CL 20:5_16:1_18:2_16:1

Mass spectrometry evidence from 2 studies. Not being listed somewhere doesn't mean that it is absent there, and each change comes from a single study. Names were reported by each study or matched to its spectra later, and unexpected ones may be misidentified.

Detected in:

- A549 cells (Homo sapiens): 1 study
- LS174T cells (Homo sapiens): 1 study
- liver (Mus musculus): 1 study